# Protein content of Neisseria meningitidis cc41/44 invasive isolate DE9686 grown on chocolate agar (rows 1–286 of 1147)

DE9686 is a serogroup B meningococcus of the ST-41/44 clonal complex, isolated from cerebrospinal fluid in a case of invasive disease. It resists complement killing better than related carriage strains, partly through the factor H-binding outer membrane protein NspA. Bacteria grown on chocolate agar were lysed with glass beads, and the centrifuged, filtered soluble fraction was analysed by label-free LC-MS/MS.

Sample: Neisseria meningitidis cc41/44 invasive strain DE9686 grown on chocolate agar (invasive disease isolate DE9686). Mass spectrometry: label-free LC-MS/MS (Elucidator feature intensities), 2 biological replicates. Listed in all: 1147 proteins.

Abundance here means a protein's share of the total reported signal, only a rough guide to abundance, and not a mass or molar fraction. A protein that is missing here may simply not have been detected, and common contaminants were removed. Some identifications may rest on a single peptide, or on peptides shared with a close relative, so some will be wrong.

1. rplL – Large ribosomal subunit protein bL12	56000 ppm
2. AAF41056.1 – putative phosphate acetyltransferase Pta	44000 ppm
3. metE – 5-methyltetrahydropteroyltriglutamate--homocysteine methyltransferase	34000 ppm
4. atpD – ATP synthase subunit beta	27000 ppm
5. ADO31752.1 – trigger factor	27000 ppm
6. ADO31935.1 – peroxiredoxin 2 family protein/glutaredoxin	24000 ppm
7. tufA – Elongation factor Tu	23000 ppm
8. AAF41328.1 – isocitrate dehydrogenase, NADP-dependent, monomeric type	22000 ppm
9. ADO31983.1 – acetate kinase	22000 ppm
10. ADO31110.1 – zinc-binding alcohol dehydrogenase	22000 ppm
11. ADO32148.1 – glutamate dehydrogenase	20000 ppm
12. ADO32043.1 – hypothetical protein NMBB_1820	17000 ppm
13. ADO31297.1 – peptidyl-prolyl cis-trans isomerase	16000 ppm
14. ADO31138.1 – imidazole-glycerol phosphate synthase amidotransferase component	15000 ppm
15. hupB – DNA-binding protein HU	14000 ppm
16. groEL – Chaperonin GroEL	14000 ppm
17. cysK – Cysteine synthase	13000 ppm
18. ADO31726.1 – enolase	13000 ppm
19. ADO32354.1 – ATP synthase alpha chain	12000 ppm
20. ADO31266.1 – putative polyribonucleotide nucleotidyltransferase	11000 ppm
21. ADO31332.1 – cold-shock domain family protein	11000 ppm
22. AAF42057.1 – glutamate dehydrogenase, NADP-specific	11000 ppm
23. AAF40975.1 – alcohol dehydrogenase, propanol-preferring	10000 ppm
24. groES – Co-chaperonin GroES	9900 ppm
25. acpP – Acyl carrier protein	9800 ppm
26. rpsA – Small ribosomal subunit protein bS1	9400 ppm
27. AAF40802.1 – glutamate--ammonia ligase	9200 ppm
28. ADO32210.1 – preprotein translocase subunit SecB	8700 ppm
29. ilvC – Ketol-acid reductoisomerase (NADP(+))	8600 ppm
30. ADO32559.1 – glyceraldehyde 3-phosphate dehydrogenase C	8400 ppm
31. ADO31923.1 – putative succinyl-CoA synthetase beta subunit	8000 ppm
32. ADO31051.1 – alcohol dehydrogenase	7700 ppm
33. AAF41583.1 – IMP dehydrogenase	7400 ppm
34. eno – Enolase	7200 ppm
35. AAF42412.1 – putative adhesin complex protein	7000 ppm
36. ADO32279.1 – acetyl-CoA carboxylase, biotin carboxyl carrier protein	6600 ppm
37. ADO32274.1 – carbamoyl phosphate synthase large subunit	6400 ppm
38. ADO31922.1 – succinyl-CoA synthetase, alpha subunit	6000 ppm
39. ADO30987.1 – aspartyl-tRNA synthetase	5900 ppm
40. ADO30907.1 – outer membrane protein class 4	5400 ppm
41. ADO32026.1 – aconitate hydratase	5200 ppm
42. ADO30675.1 – elongation factor G	5200 ppm
43. ADO32336.1 – putative 3-oxoacyl-[acyl-carrier protein] reductase	4900 ppm
44. ADO31781.1 – dihydrolipoamide dehydrogenase (E3 component of pyruvate and 2-oxoglutarate dehydrogenase complexes)	4800 ppm
45. ADO30753.1 – oligopeptidase A	4700 ppm
46. rpsG – Small ribosomal subunit protein uS7	4500 ppm
47. AAF41442.1 – ferredoxin--NADP reductase	4400 ppm
48. glyA – Serine hydroxymethyltransferase	4300 ppm
49. rplY – Large ribosomal subunit protein bL25	4200 ppm
50. ADO30679.1 – 50S ribosomal protein L4	4200 ppm
51. ADO31549.1 – hypothetical protein NMBB_1207	4000 ppm
52. AAF41756.1 – glucose-6-phosphate 1-dehydrogenase	4000 ppm
53. ADO31058.1 – chaperone protein DnaK	3800 ppm
54. pilE – Fimbrial protein	3700 ppm
55. ADO32499.1 – aspartate-semialdehyde dehydrogenase	3600 ppm
56. ADO30865.1 – putative branched-chain amino acid aminotransferase	3600 ppm
57. purH – Bifunctional purine biosynthesis protein PurH	3400 ppm
58. efp – Elongation factor P	3300 ppm
59. ADO30760.1 – 3-oxoacyl-[acyl-carrier-protein] synthase II	3300 ppm
60. ADO31176.1 – putative malate oxidoreductase	3300 ppm
61. ADO32363.1 – outer membrane lipoprotein	3200 ppm
62. AAF41816.1 – transketolase	3100 ppm
63. ADO31443.1 – glutamate dehydrogenase, NAD-specific	3100 ppm
64. ADO30555.1 – phosphoglycerate kinase	3100 ppm
65. AAF41455.1 – conserved hypothetical protein	3100 ppm
66. rplP – Large ribosomal subunit protein uL16	3000 ppm
67. rplX – Large ribosomal subunit protein uL24	2900 ppm
68. ADO31762.1 – thioredoxin reductase	2900 ppm
69. rpsP – Small ribosomal subunit protein bS16	2900 ppm
70. rplC – Large ribosomal subunit protein uL3	2900 ppm
71. ADO32520.1 – elongation factor TS	2800 ppm
72. rplA – Large ribosomal subunit protein uL1	2800 ppm
73. rpsE – Small ribosomal subunit protein uS5	2800 ppm
74. rplT – Large ribosomal subunit protein bL20	2800 ppm
75. ADO31449.1 – hypothetical protein NMB1468	2800 ppm
76. ADO31758.1 – 50S ribosomal protein L9	2700 ppm
77. AAF41356.1 – succinate dehydrogenase, flavoprotein subunit	2700 ppm
78. ADO32519.1 – 30S ribosomal protein S2	2700 ppm
79. dapD – 2,3,4,5-tetrahydropyridine-2,6-dicarboxylate N-succinyltransferase	2600 ppm
80. ADO32353.1 – ATP synthase gamma chain	2600 ppm
81. rpsI – Small ribosomal subunit protein uS9	2600 ppm
82. ADO30746.1 – glyceraldehyde 3-phosphate dehydrogenase	2600 ppm
83. ADO31778.1 – pyruvate dehydrogenase E1 component	2600 ppm
84. ADO30681.1 – 50S ribosomal protein L2	2600 ppm
85. fbpA – Major ferric iron-binding protein	2600 ppm
86. NMB1088 – UPF0339 protein NMB1088	2600 ppm
87. fhs – Formate--tetrahydrofolate ligase	2500 ppm
88. ADO32554.1 – electron transfer flavoprotein alpha-subunit	2500 ppm
89. AAF40788.1 – putative cell-binding factor	2500 ppm
90. ADO31968.1 – hypothetical protein NMBB_1724	2500 ppm
91. gloA – Lactoylglutathione lyase	2400 ppm
92. ADO32555.1 – electron transfer flavoprotein beta-subunit	2300 ppm
93. ADO30705.1 – 50S ribosomal protein L17	2300 ppm
94. bfrB – Bacterioferritin B	2300 ppm
95. ADO32270.1 – carbamoyl phosphate synthase small subunit	2200 ppm
96. ADO31412.1 – putative isocitrate dehydrogenase	2200 ppm
97. AAF41991.1 – N utilization substance protein A	2100 ppm
98. rplU – Large ribosomal subunit protein bL21	2100 ppm
99. dapA – 4-hydroxy-tetrahydrodipicolinate synthase	2100 ppm
100. ADO31777.1 – prolyl-tRNA synthetase	2100 ppm
101. AAF41363.1 – 2-oxoglutarate dehydrogenase, E3 component, lipoamide dehydrogenase	2100 ppm
102. ADO31307.1 – delta-aminolevulinic acid dehydratase	2000 ppm
103. ADO32457.1 – porin, major outer membrane protein P.I	2000 ppm
104. ADO32010.1 – hypothetical protein NMBB_1781	1900 ppm
105. ADO31045.1 – aspartate aminotransferase	1900 ppm
106. rplJ – Large ribosomal subunit protein uL10	1900 ppm
107. fabI – Enoyl-[acyl-carrier-protein] reductase [NADH] FabI	1900 ppm
108. AAF42173.1 – putative GTP-binding protein	1900 ppm
109. rpsM – Small ribosomal subunit protein uS13	1900 ppm
110. ADO31803.1 – thioredoxin I	1900 ppm
111. ftsZ – Cell division protein FtsZ	1800 ppm
112. fkpA – Probable FKBP-type peptidyl-prolyl cis-trans isomerase FkpA	1800 ppm
113. ADO31101.1 – DNA-binding response regulator	1800 ppm
114. rplO – Large ribosomal subunit protein uL15	1700 ppm
115. ADO31976.1 – ribose 5-phosphate isomerase A	1700 ppm
116. ADO31852.1 – putative aminopeptidase	1700 ppm
117. ADO32062.1 – fumarate hydratase	1700 ppm
118. ADO30693.1 – 50S ribosomal protein L6	1600 ppm
119. ADO30669.1 – DNA-directed RNA polymerase beta chain	1600 ppm
120. rpsO – Small ribosomal subunit protein uS15	1600 ppm
121. ADO30983.1 – putative spermidine/putrescine transport system substrate-binding protein	1600 ppm
122. rplM – Large ribosomal subunit protein uL13	1600 ppm
123. ADO31326.1 – putative ADP-L-glycero-D-mannoheptose epimerase	1500 ppm
124. ADO32061.1 – amino acid ABC transporter, periplasmic amino acid-binding protein	1500 ppm
125. AAF41757.1 – phosphogluconate dehydratase	1500 ppm
126. ADO31311.1 – putative NAD(P)H-flavin oxidoreductase	1500 ppm
127. ADO31926.1 – 2-oxoglutarate dehydrogenase, E2 component, dihydrolipoamide succinyltransferase	1500 ppm
128. rpsJ – Small ribosomal subunit protein uS10	1400 ppm
129. ADO32378.1 – hypothetical protein NMB1960	1400 ppm
130. ADO31819.1 – scaffold protein	1400 ppm
131. ADO32029.1 – conserved hypothetical protein	1400 ppm
132. ADO32425.1 – bifunctional ornithine acetyltransferase/N- acetylglutamate synthase protein	1400 ppm
133. ADO30680.1 – 50S ribosomal protein L23	1400 ppm
134. rpsD – Small ribosomal subunit protein uS4	1300 ppm
135. ADO32165.1 – conserved hypothetical protein	1300 ppm
136. ADO30742.1 – dihydrodipicolinate reductase	1300 ppm
137. ADO31831.1 – 2-keto-4-hydroxyglutarate aldolase	1300 ppm
138. lysS – Lysine--tRNA ligase	1300 ppm
139. rplR – Large ribosomal subunit protein uL18	1300 ppm
140. AAF41800.1 – phosphoribosylaminoimidazole carboxylase, catalytic subunit	1300 ppm
141. ADO32472.1 – ubiquinol--cytochrome c reductase, iron-sulfur subunit	1200 ppm
142. dsbD – Thiol:disulfide interchange protein DsbD	1200 ppm
143. rplK – Large ribosomal subunit protein uL11	1200 ppm
144. atpF – ATP synthase subunit b	1200 ppm
145. ADO32355.1 – ATP synthase delta chain	1100 ppm
146. ileS – Isoleucine--tRNA ligase	1100 ppm
147. AAF41789.1 – putative aminopeptidase	1100 ppm
148. ADO31761.1 – 30S ribosomal protein S6	1100 ppm
149. ADO30725.1 – ribosome recycling factor	1100 ppm
150. ADO31376.1 – putative superoxide dismutase	1100 ppm
151. ADO30547.1 – glutamyl-tRNA synthetase	1100 ppm
152. rpoC – DNA-directed RNA polymerase subunit beta'	1100 ppm
153. erpA – Putative iron-sulfur cluster insertion protein ErpA	1100 ppm
154. ADO31322.1 – adenylate kinase	1100 ppm
155. ihfA – Integration host factor subunit alpha	1100 ppm
156. rplE – Large ribosomal subunit protein uL5	1100 ppm
157. ADO32119.1 – cytochrome c5	1100 ppm
158. rpsU – Small ribosomal subunit protein bS21	1000 ppm
159. ADO32266.1 – putative marR-family transcriptional regulator	1000 ppm
160. ADO32400.1 – S-ribosylhomocysteinase	1000 ppm
161. ADO30913.1 – putative maltose phosphorylase	1000 ppm
162. ADO32120.1 – aromatic amino acid aminotransferase	1000 ppm
163. ADO31934.1 – putative 2-oxoglutarate dehydrogenase, E3 component, lipoamide dehydrogenase	1000 ppm
164. ADO30647.1 – putative periplasmic protein	1000 ppm
165. gpmA – 2,3-bisphosphoglycerate-dependent phosphoglycerate mutase	970 ppm
166. rplS – Large ribosomal subunit protein bL19	970 ppm
167. ADO31600.1 – hypothetical protein NMBB_1264	960 ppm
168. ADO32283.1 – putative glutamate-1-semialdehyde 2,1- aminomutase	930 ppm
169. ADO32038.1 – 3-hydroxyacid dehydrogenase	930 ppm
170. ADO31124.1 – putative phosphoenolpyruvate synthase	910 ppm
171. ADO31779.1 – dihydrolipoamide acetyltransferase component of pyruvate dehydrogenase complex	900 ppm
172. gshB – Glutathione synthetase	900 ppm
173. gcvT – Aminomethyltransferase	900 ppm
174. rpoA – DNA-directed RNA polymerase subunit alpha	900 ppm
175. rpmA – Large ribosomal subunit protein bL27	870 ppm
176. ADO32228.1 – pilO protein	840 ppm
177. ADO31953.1 – putative dihydrodipicolinate synthase	840 ppm
178. ADO32227.1 – pilN protein	820 ppm
179. ADO31987.1 – FKBP-type peptidyl-prolyl cis-trans isomerase SlyD	810 ppm
180. ppsA – Phosphoenolpyruvate synthase	800 ppm
181. ADO32381.1 – conserved hypothetical protein	790 ppm
182. ADO31385.1 – N-succinyldiaminopimelate aminotransferase	780 ppm
183. AAF42322.1 – nitrogen regulatory protein P-II	770 ppm
184. ADO31229.1 – putative threonyl-tRNA synthetase	770 ppm
185. pilQ – Type IV pilus biogenesis and competence protein PilQ	750 ppm
186. ADO31928.1 – type II citrate synthase	740 ppm
187. ADO31825.1 – glucose-6-phosphate isomerase	740 ppm
188. ADO32551.1 – phosphoribosylamine--glycine ligase	730 ppm
189. AAF42134.1 – conserved hypothetical protein	720 ppm
190. ADO30870.1 – tspA protein	710 ppm
191. NMB1653 – UPF0237 protein NMB1653	700 ppm
192. nusG – Transcription termination/antitermination protein NusG	700 ppm
193. rpmC – Large ribosomal subunit protein uL29	690 ppm
194. rplV – Large ribosomal subunit protein uL22	680 ppm
195. NMB1533 – Outer membrane protein H.8	670 ppm
196. ADO31629.1 – putative bacterioferritin A	670 ppm
197. fur – Ferric uptake regulation protein	660 ppm
198. rpsN – Small ribosomal subunit protein uS14	660 ppm
199. ADO32316.1 – putative DNA polymerase III, beta subunit	660 ppm
200. porA – Major outer membrane protein P.IA	650 ppm
201. ADO31431.1 – putative lipoprotein	650 ppm
202. ADO31459.1 – transketolase	650 ppm
203. ADO31258.1 – host factor-I	650 ppm
204. AAF40735.1 – peptidyl-prolyl cis-trans isomerase	640 ppm
205. ADO32256.1 – putative isoleucyl-tRNA synthetase	630 ppm
206. AAF41429.1 – conserved hypothetical protein	630 ppm
207. ssb – Single-stranded DNA-binding protein	620 ppm
208. AAF42297.1 – aldehyde dehydrogenase A	620 ppm
209. ADO32357.1 – ATP synthase F0, C subunit	610 ppm
210. argF – Ornithine carbamoyltransferase	610 ppm
211. ADO32118.1 – glycine dehydrogenase	600 ppm
212. ADO31191.1 – putative 6,7-dimethyl-8-ribityllumazine synthase	590 ppm
213. hisG – ATP phosphoribosyltransferase	590 ppm
214. tsf – Elongation factor Ts	590 ppm
215. ADO31971.1 – nicotinic acid phosphoribosyltransferase	590 ppm
216. ADO31055.1 – thiol:disulfide interchange protein DsbC	590 ppm
217. rpmE – Large ribosomal subunit protein bL31	590 ppm
218. ADO30872.1 – conserved hypothetical protein	580 ppm
219. AAF42018.1 – iron-starvation protein PigA	580 ppm
220. greA – Transcription elongation factor GreA	570 ppm
221. pgk – Phosphoglycerate kinase	560 ppm
222. hisB – Imidazoleglycerol-phosphate dehydratase	550 ppm
223. AAF42178.1 – transcriptional regulator, MarR family	550 ppm
224. ADO31651.1 – putative peptidyl-prolyl cis-trans isomerase	550 ppm
225. rpsH – Small ribosomal subunit protein uS8	540 ppm
226. ADO31770.1 – carboxy-terminal protease	530 ppm
227. clpB – Chaperone protein ClpB	520 ppm
228. rpoZ – DNA-directed RNA polymerase subunit omega	520 ppm
229. ADO32513.1 – hypothetical protein NMB2094	510 ppm
230. ADO31897.1 – putative bifunctional purine biosynthesis protein	510 ppm
231. ADO30549.1 – putative oxidoreductase	500 ppm
232. ADO30906.1 – cys regulon transcriptional activator	490 ppm
233. bfrA – Bacterial ferritin	490 ppm
234. NMB2021 – Probable Fe(2+)-trafficking protein	490 ppm
235. leuB – 3-isopropylmalate dehydrogenase	490 ppm
236. sodC – Superoxide dismutase [Cu-Zn]	490 ppm
237. ADO31930.1 – putative succinate dehydrogenase iron-sulfur protein	470 ppm
238. leuD – 3-isopropylmalate dehydratase small subunit	470 ppm
239. hemL – Glutamate-1-semialdehyde 2,1-aminomutase	470 ppm
240. alaS – Alanine--tRNA ligase	460 ppm
241. ADO30999.1 – conserved hypothetical protein	450 ppm
242. ADO32226.1 – pilM protein	450 ppm
243. pyrE – Orotate phosphoribosyltransferase	440 ppm
244. ADO32421.1 – Hsp33-like chaperonin	440 ppm
245. ADO32013.1 – glutaminyl-tRNA synthetase	420 ppm
246. ADO32058.1 – O-succinylhomoserine sulfhydrolase	420 ppm
247. ADO32123.1 – hypothetical protein NMB1681	420 ppm
248. ADO31841.1 – aminopeptidase N	420 ppm
249. ADO32230.1 – pilQ protein	410 ppm
250. hisD – Histidinol dehydrogenase	410 ppm
251. argG – Argininosuccinate synthase	400 ppm
252. ADO32371.1 – stringent starvation protein A	390 ppm
253. ADO31190.1 – putative RNA polymerase antitermination factor	390 ppm
254. ADO31853.1 – porin, class I outer membrane protein	390 ppm
255. rpsT – Small ribosomal subunit protein bS20	380 ppm
256. ADO30914.1 – beta-phosphoglucomutase	380 ppm
257. ADO30835.1 – putative DNA transport competence protein	380 ppm
258. AAF41200.1 – amino acid ABC transporter, periplasmic amino acid-binding protein	370 ppm
259. ADO32503.1 – cysteinyl-tRNA synthetase	370 ppm
260. ADO31927.1 – alpha-ketoglutarate decarboxylase	360 ppm
261. ADO32223.1 – cytochrome c4	360 ppm
262. ADO30862.1 – glucose-6-phosphate isomerase 2	360 ppm
263. AAF41125.1 – DNA polymerase III, delta subunit	360 ppm
264. rpmB – Large ribosomal subunit protein bL28	360 ppm
265. hisZ – ATP phosphoribosyltransferase regulatory subunit	350 ppm
266. rpsR – Small ribosomal subunit protein bS18	350 ppm
267. NMB1648 – Probable transcriptional regulatory protein NMB1648	350 ppm
268. NMB1437 – Uncharacterized protein NMB1437	330 ppm
269. prfB – Peptide chain release factor 2	330 ppm
270. ADO32229.1 – pilP protein	330 ppm
271. NMB1652 – UPF0210 protein NMB1652	320 ppm
272. ADO32288.1 – fructose-bisphosphate aldolase	320 ppm
273. rpsQ – Small ribosomal subunit protein uS17	320 ppm
274. ADO32126.1 – seryl-tRNA synthetase	320 ppm
275. ADO31247.1	320 ppm
276. ftsK1 – DNA translocase FtsK 1	320 ppm
277. ADO31829.1 – glucose 6-phosphate 1-dehydrogenase	310 ppm
278. murA – UDP-N-acetylglucosamine 1-carboxyvinyltransferase	310 ppm
279. ADO31641.1 – homoserine dehydrogenase	310 ppm
280. NMB0035 – Efem/EfeO family lipoprotein NMB0035	310 ppm
281. AAF41196.1 – conserved hypothetical protein	310 ppm
282. AAF40522.1 – conserved hypothetical protein	310 ppm
283. leuS – Leucine--tRNA ligase	310 ppm
284. ADO31260.1 – bacterioferritin comigratory protein	300 ppm
285. AAF40869.1 – methylcitrate synthase/citrate synthase 2	300 ppm
286. ADO32132.1 – putative phosphoglucomutase/phosphomannomutase	300 ppm

Ribosomal protein bL12 and phosphate acetyltransferase top the list, followed by MetE and ATP synthase beta. Outer membrane protein class 4 (RmpM) is detected at a modest level. Because insoluble material was removed before analysis, outer-membrane proteins are probably under-represented relative to the cytoplasmic enzymes that dominate here.